== Protein content of normal human skin microdissected from formalin-fixed paraffin-embedded tissue (1 to 287 of 575) ==

Normal skin lying next to cutaneous squamous cell carcinomas was cut from archived formalin-fixed, paraffin-embedded surgical blocks by laser capture microdissection, and its proteins were profiled by label-free tandem mass spectrometry with spectral counting. Cutaneous squamous cell carcinoma arises from epidermal keratinocytes, so this tissue serves as the non-tumour reference for that cancer.

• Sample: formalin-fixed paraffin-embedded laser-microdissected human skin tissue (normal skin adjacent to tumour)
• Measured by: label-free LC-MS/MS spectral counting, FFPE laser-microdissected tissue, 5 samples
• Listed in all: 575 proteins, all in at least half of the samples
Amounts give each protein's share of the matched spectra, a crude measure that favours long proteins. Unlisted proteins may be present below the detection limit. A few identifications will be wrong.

rank,symbol,name,amount (%),found in
1,FLG,Filaggrin,4.6,5/5
2,KRT1,"Keratin, type II cytoskeletal 1",3.3,5/5
3,COL1A1,Collagen alpha-1(I) chain,2.3,5/5
4,KRT14,"Keratin, type I cytoskeletal 14",2,5/5
5,COL6A3,Collagen alpha-3(VI) chain,1.8,5/5
6,LGALS7,Galectin-7,1.8,5/5
7,ALB,Albumin,1.8,5/5
8,KRT10,"Keratin, type I cytoskeletal 10",1.7,5/5
9,ACTB,"Actin, cytoplasmic 1",1.6,5/5
10,VIM,Vimentin,1.5,5/5
11,KRT5,"Keratin, type II cytoskeletal 5",1.4,5/5
12,KRT6A,"Keratin, type II cytoskeletal 6A",1.3,5/5
13,HSPB1,Heat shock protein beta-1,1.2,5/5
14,DSP,Desmoplakin,1.1,5/5
15,SFN,14-3-3 protein sigma,1.1,5/5
16,CALML5,Calmodulin-like protein 5,1,5/5
17,H4C1,Histone H4,1,5/5
18,COL1A2,Collagen alpha-2(I) chain,1,5/5
19,LMNA,Prelamin-A/C,0.89,5/5
20,RPS27A,Ubiquitin-ribosomal protein eS31 fusion protein,0.85,5/5
21,H2BC11,Histone H2B type 1-J,0.78,5/5
22,COL6A1,Collagen alpha-1(VI) chain,0.66,5/5
23,ENO1,Alpha-enolase,0.64,5/5
24,CALML3,Calmodulin-like protein 3,0.63,5/5
25,PTMA,Prothymosin alpha,0.63,5/5
26,ANXA2,Annexin A2,0.63,5/5
27,S100A9,Protein S100-A9,0.6,5/5
28,CALM1,Calmodulin-1,0.59,5/5
29,FLG2,Filaggrin-2,0.56,4/5
30,APCS,Serum amyloid P-component,0.56,5/5
31,FABP5,Fatty acid-binding protein 5,0.55,5/5
32,P0DOX7,Immunoglobulin kappa light chain,0.53,5/5
33,AHNAK,Neuroblast differentiation-associated protein AHNAK,0.51,5/5
34,KRT16,"Keratin, type I cytoskeletal 16",0.5,5/5
35,IGHA1,Immunoglobulin heavy constant alpha 1,0.49,5/5
36,H2AC18,Histone H2A type 2-A,0.49,5/5
37,TUBA1B,Tubulin alpha-1B chain,0.49,5/5
38,KRT2,"Keratin, type II cytoskeletal 2 epidermal",0.48,5/5
39,COL7A1,Collagen alpha-1(VII) chain,0.46,4/5
40,GAPDH,Glyceraldehyde-3-phosphate dehydrogenase,0.45,5/5
41,HBB,Hemoglobin subunit beta,0.45,5/5
42,VTN,Vitronectin,0.43,5/5
43,P0DOX5,Immunoglobulin gamma-1 heavy chain,0.43,5/5
44,TUBB,Tubulin beta chain,0.43,5/5
45,KRT17,"Keratin, type I cytoskeletal 17",0.43,5/5
46,KRT15,"Keratin, type I cytoskeletal 15",0.43,5/5
47,PLEC,Plectin,0.42,5/5
48,HSPA5,Endoplasmic reticulum chaperone BiP,0.41,5/5
49,DSG1,Desmoglein-1,0.4,5/5
50,JUP,Junction plakoglobin,0.38,5/5
51,IVL,Involucrin,0.38,5/5
52,TF,Serotransferrin,0.37,5/5
53,HSP90AB1,Heat shock protein HSP 90-beta,0.37,5/5
54,FLNA,Filamin-A,0.36,5/5
55,HSPA8,Heat shock cognate 71 kDa protein,0.34,5/5
56,ALDOA,Fructose-bisphosphate aldolase A,0.33,5/5
57,LYZ,Lysozyme C,0.33,5/5
58,TMSB4X,Thymosin beta-4,0.33,5/5
59,HNRNPA2B1,Heterogeneous nuclear ribonucleoproteins A2/B1,0.33,5/5
60,PPIA,Peptidyl-prolyl cis-trans isomerase A,0.32,5/5
61,EEF1A1,Elongation factor 1-alpha 1,0.32,5/5
62,PRDX1,Peroxiredoxin-1,0.32,5/5
63,ATP1A1,Sodium/potassium-transporting ATPase subunit alpha-1,0.32,5/5
64,ATP5F1B,"ATP synthase F(1) complex subunit beta, mitochondrial",0.31,5/5
65,PKM,Pyruvate kinase PKM,0.31,5/5
66,GSN,Gelsolin,0.31,4/5
67,HBA1,Hemoglobin subunit alpha,0.3,5/5
68,MYH9,Myosin-9,0.3,5/5
69,COL6A2,Collagen alpha-2(VI) chain,0.29,5/5
70,HSPA1A,Heat shock 70 kDa protein 1A,0.27,5/5
71,H1-4,Histone H1.4,0.27,5/5
72,HNRNPK,Heterogeneous nuclear ribonucleoprotein K,0.27,5/5
73,ANXA5,Annexin A5,0.27,5/5
74,TPSB2,Tryptase beta-2,0.26,4/5
75,YWHAZ,14-3-3 protein zeta/delta,0.26,5/5
76,HRNR,Hornerin,0.26,5/5
77,TPI1,Triosephosphate isomerase,0.26,5/5
78,SBSN,Suprabasin,0.26,4/5
79,APOE,Apolipoprotein E,0.26,4/5
80,CSTA,Cystatin-A,0.25,5/5
81,AMBP,Protein AMBP,0.25,5/5
82,IGLC2,Immunoglobulin lambda constant 2,0.25,5/5
83,HNRNPA1,Heterogeneous nuclear ribonucleoprotein A1,0.24,5/5
84,TAGLN2,Transgelin-2,0.24,5/5
85,TYMP,Thymidine phosphorylase,0.24,5/5
86,ANXA1,Annexin A1,0.23,5/5
87,UBA1,Ubiquitin-like modifier-activating enzyme 1,0.23,5/5
88,PFN1,Profilin-1,0.23,5/5
89,ATP5F1A,"ATP synthase F(1) complex subunit alpha, mitochondrial",0.23,5/5
90,MYL6,Myosin light polypeptide 6,0.23,5/5
91,TNC,Tenascin,0.22,5/5
92,SH3BGRL,Adapter SH3BGRL,0.22,5/5
93,S100A8,Protein S100-A8,0.22,5/5
94,H3C1,Histone H3.1,0.22,5/5
95,EEF2,Elongation factor 2,0.22,5/5
96,S100A7,Protein S100-A7,0.22,5/5
97,VCP,Transitional endoplasmic reticulum ATPase,0.21,5/5
98,RPSA,Small ribosomal subunit protein uS2,0.21,5/5
99,RPS18,Small ribosomal subunit protein uS13,0.21,5/5
100,PDIA3,Protein disulfide-isomerase A3,0.21,5/5
101,SH3BGRL3,SH3 domain-binding glutamic acid-rich-like protein 3,0.21,5/5
102,DCD,Dermcidin,0.21,5/5
103,SERPINB3,Serpin B3,0.2,5/5
104,LYPD3,Ly6/PLAUR domain-containing protein 3,0.2,5/5
105,RPS3,Small ribosomal subunit protein uS3,0.2,5/5
106,FASN,Fatty acid synthase,0.2,3/5
107,CASP14,Caspase-14,0.2,5/5
108,PKP1,Plakophilin-1,0.2,5/5
109,HP,Haptoglobin,0.19,5/5
110,CFL1,Cofilin-1,0.19,5/5
111,DMKN,Dermokine,0.19,5/5
112,PTMS,Parathymosin,0.19,5/5
113,PGAM1,Phosphoglycerate mutase 1,0.19,5/5
114,TPM4,Tropomyosin alpha-4 chain,0.18,5/5
115,YWHAB,14-3-3 protein beta/alpha,0.18,5/5
116,RPLP2,Large ribosomal subunit protein P2,0.18,5/5
117,CTSG,Cathepsin G,0.18,4/5
118,LUM,Lumican,0.18,5/5
119,TKT,Transketolase,0.18,5/5
120,YWHAE,14-3-3 protein epsilon,0.17,5/5
121,RPS28,Small ribosomal subunit protein eS28,0.17,5/5
122,CBR1,Carbonyl reductase [NADPH] 1,0.17,5/5
123,KRT79,"Keratin, type II cytoskeletal 79",0.17,5/5
124,CLU,Clusterin,0.17,5/5
125,RPS19,Small ribosomal subunit protein eS19,0.17,5/5
126,RPLP0,Large ribosomal subunit protein uL10,0.17,5/5
127,PGK1,Phosphoglycerate kinase 1,0.17,3/5
128,DPYSL2,Dihydropyrimidinase-related protein 2,0.16,5/5
129,FGA,Fibrinogen alpha chain,0.16,5/5
130,PHB1,Prohibitin 1,0.16,5/5
131,SRSF1,Serine/arginine-rich splicing factor 1,0.16,5/5
132,PRDX2,Peroxiredoxin-2,0.16,5/5
133,MYL12A,Myosin regulatory light chain 12A,0.16,5/5
134,HSPG2,Basement membrane-specific heparan sulfate proteoglycan core protein,0.16,4/5
135,RAB11B,Ras-related protein Rab-11B,0.16,5/5
136,ACTN4,Alpha-actinin-4,0.16,5/5
137,GSTP1,Glutathione S-transferase P,0.16,5/5
138,NSFL1C,NSFL1 cofactor p47,0.15,5/5
139,S100A11,Protein S100-A11,0.15,5/5
140,TRIM29,Tripartite motif-containing protein 29,0.15,5/5
141,COL3A1,Collagen alpha-1(III) chain,0.15,4/5
142,CAPG,Macrophage-capping protein,0.15,5/5
143,RAN,GTP-binding nuclear protein Ran,0.15,5/5
144,RACK1,Small ribosomal subunit protein RACK1,0.15,5/5
145,C3,Complement C3,0.15,5/5
146,ALDH9A1,4-trimethylaminobutyraldehyde dehydrogenase,0.14,5/5
147,RPL12,Large ribosomal subunit protein uL11,0.14,5/5
148,RPS3A,Small ribosomal subunit protein eS1,0.14,4/5
149,RPS16,Small ribosomal subunit protein uS9,0.14,5/5
150,SSBP1,"Single-stranded DNA-binding protein, mitochondrial",0.14,5/5
151,RPS5,Small ribosomal subunit protein uS7,0.14,5/5
152,NACA,Nascent polypeptide-associated complex subunit alpha,0.14,5/5
153,TXN,Thioredoxin,0.14,5/5
154,SPRR1B,Cornifin-B,0.14,5/5
155,LGALS1,Galectin-1,0.14,5/5
156,CTSD,Cathepsin D,0.14,5/5
157,CSTB,Cystatin-B,0.14,5/5
158,PLP1,Myelin proteolipid protein,0.14,5/5
159,COL14A1,Collagen alpha-1(XIV) chain,0.13,3/5
160,B2M,Beta-2-microglobulin,0.13,5/5
161,SERPINB5,Serpin B5,0.13,5/5
162,NCL,Nucleolin,0.13,4/5
163,S100A6,Protein S100-A6,0.13,5/5
164,YBX1,Y-box-binding protein 1,0.13,5/5
165,H1-5,Histone H1.5,0.13,5/5
166,FBN1,Fibrillin-1,0.13,5/5
167,HNRNPH1,Heterogeneous nuclear ribonucleoprotein H,0.13,4/5
168,HEBP2,Heme-binding protein 2,0.13,5/5
169,IGHG2,Immunoglobulin heavy constant gamma 2,0.13,5/5
170,PRDX6,Peroxiredoxin-6,0.12,5/5
171,HNRNPA3,Heterogeneous nuclear ribonucleoprotein A3,0.12,5/5
172,RPL8,Large ribosomal subunit protein uL2,0.12,5/5
173,FGG,Fibrinogen gamma chain,0.12,4/5
174,CIRBP,Cold-inducible RNA-binding protein,0.12,5/5
175,AZGP1,Zinc-alpha-2-glycoprotein,0.12,5/5
176,RPL7A,Large ribosomal subunit protein eL8,0.12,5/5
177,LGALS3,Galectin-3,0.12,4/5
178,PEBP1,Phosphatidylethanolamine-binding protein 1,0.12,5/5
179,DCN,Decorin,0.12,5/5
180,MDH2,"Malate dehydrogenase, mitochondrial",0.12,5/5
181,RPS8,Small ribosomal subunit protein eS8,0.12,4/5
182,HLA-B,"HLA class I histocompatibility antigen, B alpha chain",0.12,5/5
183,SERPINA1,Alpha-1-antitrypsin,0.11,5/5
184,MAP4,Microtubule-associated protein 4,0.11,4/5
185,HSPE1,"10 kDa heat shock protein, mitochondrial",0.11,5/5
186,CRABP2,Cellular retinoic acid-binding protein 2,0.11,5/5
187,LDHA,L-lactate dehydrogenase A chain,0.11,5/5
188,SUB1,Activated RNA polymerase II transcriptional coactivator p15,0.11,5/5
189,EEF1G,Elongation factor 1-gamma,0.11,5/5
190,CDSN,Corneodesmosin,0.11,4/5
191,HLA-A,"HLA class I histocompatibility antigen, A alpha chain",0.1,5/5
192,PARK7,Parkinson disease protein 7,0.1,5/5
193,FGB,Fibrinogen beta chain,0.1,4/5
194,FTH1,Ferritin heavy chain,0.1,5/5
195,SET,Protein SET,0.1,5/5
196,HNRNPM,Heterogeneous nuclear ribonucleoprotein M,0.1,3/5
197,EIF4H,Eukaryotic translation initiation factor 4H,0.1,4/5
198,SLC25A5,ADP/ATP translocase 2,0.1,5/5
199,FBLN1,Fibulin-1,0.1,3/5
200,H2AC4,Histone H2A type 1-B/E,0.1,4/5
201,GNG12,Guanine nucleotide-binding protein G(I)/G(S)/G(O) subunit gamma-12,0.1,5/5
202,OGN,Mimecan,0.1,5/5
203,LCP1,Plastin-2,0.099,4/5
204,TAX1BP3,Tax1-binding protein 3,0.099,5/5
205,EZR,Ezrin,0.097,4/5
206,RPS21,Small ribosomal subunit protein eS21,0.097,5/5
207,FLNB,Filamin-B,0.096,4/5
208,BASP1,Brain acid soluble protein 1,0.096,5/5
209,NME2,Nucleoside diphosphate kinase B,0.095,5/5
210,FBLN2,Fibulin-2,0.095,4/5
211,H2BC5,Histone H2B type 1-D,0.094,5/5
212,RPS9,Small ribosomal subunit protein uS4,0.094,5/5
213,RPL4,Large ribosomal subunit protein uL4,0.094,5/5
214,HDGF,Hepatoma-derived growth factor,0.094,5/5
215,PTBP1,Polypyrimidine tract-binding protein 1,0.094,5/5
216,SPTAN1,"Spectrin alpha chain, non-erythrocytic 1",0.094,5/5
217,ARPC4,Actin-related protein 2/3 complex subunit 4,0.092,4/5
218,EIF4A1,Eukaryotic initiation factor 4A-I,0.092,5/5
219,CTSB,Cathepsin B,0.091,5/5
220,APOA4,Apolipoprotein A-IV,0.091,4/5
221,DYNLRB1,Dynein light chain roadblock-type 1,0.091,5/5
222,MBP,Myelin basic protein,0.091,5/5
223,HNRNPU,Heterogeneous nuclear ribonucleoprotein U,0.09,5/5
224,TUBA4A,Tubulin alpha-4A chain,0.089,5/5
225,RNH1,Ribonuclease inhibitor,0.089,5/5
226,RAB1A,Ras-related protein Rab-1A,0.089,5/5
227,YWHAG,14-3-3 protein gamma,0.089,5/5
228,PRKCSH,Glucosidase 2 subunit beta,0.087,4/5
229,PA2G4,Proliferation-associated protein 2G4,0.086,4/5
230,RBM3,RNA-binding protein 3,0.085,4/5
231,JCHAIN,Immunoglobulin J chain,0.085,5/5
232,DPT,Dermatopontin,0.084,4/5
233,MSN,Moesin,0.084,3/5
234,TALDO1,Transaldolase,0.084,4/5
235,HNRNPC,Heterogeneous nuclear ribonucleoproteins C1/C2,0.084,5/5
236,SRSF3,Serine/arginine-rich splicing factor 3,0.084,5/5
237,EDF1,Endothelial differentiation-related factor 1,0.084,5/5
238,DSC3,Desmocollin-3,0.083,4/5
239,VDAC2,Non-selective voltage-gated ion channel VDAC2,0.083,5/5
240,P0DOX2,Immunoglobulin alpha-2 heavy chain,0.082,5/5
241,HSP90AA1,Heat shock protein HSP 90-alpha,0.082,4/5
242,PIP,Prolactin-inducible protein,0.082,5/5
243,P4HB,Protein disulfide-isomerase,0.082,4/5
244,APOA1,Apolipoprotein A-I,0.081,3/5
245,RPL23,Large ribosomal subunit protein uL14,0.081,5/5
246,ARHGDIA,Rho GDP-dissociation inhibitor 1,0.081,4/5
247,RPS13,Small ribosomal subunit protein uS15,0.081,5/5
248,COL17A1,Collagen alpha-1(XVII) chain,0.081,5/5
249,CST6,Cystatin-M,0.081,5/5
250,RPL31,Large ribosomal subunit protein eL31,0.081,5/5
251,RPL7,Large ribosomal subunit protein uL30,0.081,5/5
252,RPL23A,Large ribosomal subunit protein uL23,0.08,4/5
253,XRCC6,X-ray repair cross-complementing protein 6,0.08,4/5
254,IQGAP1,Ras GTPase-activating-like protein IQGAP1,0.08,4/5
255,LAD1,Ladinin-1,0.08,4/5
256,ERH,Enhancer of rudimentary homolog,0.079,5/5
257,S100A2,Protein S100-A2,0.079,5/5
258,HSPA9,"Stress-70 protein, mitochondrial",0.079,4/5
259,FN1,Fibronectin,0.079,4/5
260,LDHB,L-lactate dehydrogenase B chain,0.079,4/5
261,PCBP1,Poly(rC)-binding protein 1,0.078,5/5
262,RBMX,"RNA-binding motif protein, X chromosome",0.078,4/5
263,ALDOC,Fructose-bisphosphate aldolase C,0.078,4/5
264,RPS20,Small ribosomal subunit protein uS10,0.078,4/5
265,DDX3X,ATP-dependent RNA helicase DDX3X,0.078,4/5
266,LTF,Lactotransferrin,0.077,3/5
267,MARCKS,Myristoylated alanine-rich C-kinase substrate,0.076,3/5
268,MT-CO2,Cytochrome c oxidase subunit 2,0.074,4/5
269,KHSRP,Far upstream element-binding protein 2,0.074,4/5
270,PHGDH,D-3-phosphoglycerate dehydrogenase,0.073,4/5
271,DSC1,Desmocollin-1,0.073,4/5
272,TUBB4B,Tubulin beta-4B chain,0.073,5/5
273,LSM3,U6 snRNA-associated Sm-like protein LSm3,0.073,5/5
274,ANXA4,Annexin A4,0.073,5/5
275,CD44,CD44 antigen,0.072,5/5
276,CAPZA1,F-actin-capping protein subunit alpha-1,0.072,5/5
277,H1-0,Histone H1.0,0.072,5/5
278,YBX3,Y-box-binding protein 3,0.072,4/5
279,PRELP,Prolargin,0.072,5/5
280,CAP1,Adenylyl cyclase-associated protein 1,0.072,5/5
281,ARF1,ADP-ribosylation factor 1,0.072,5/5
282,DBI,Acyl-CoA-binding protein,0.071,5/5
283,SOD1,Superoxide dismutase [Cu-Zn],0.071,4/5
284,RPS25,Small ribosomal subunit protein eS25,0.071,4/5
285,RPL26,Large ribosomal subunit protein uL24,0.071,5/5
286,NPM1,Nucleophosmin,0.071,5/5
287,RAD23B,UV excision repair protein RAD23 homolog B,0.071,4/5

The top of the list is led by markers of epidermal differentiation, including filaggrin, keratins 1, 10 and 2, and calmodulin-like protein 5. Basal keratinocyte keratins 5, 14 and 15 and dermal collagens of types I, VI and VII also rank high, showing that both epidermis and dermis were captured. Albumin, immunoglobulins and haemoglobin reflect blood and interstitial fluid in the dermis. Values are each protein's share of all spectra counted, not absolute amounts.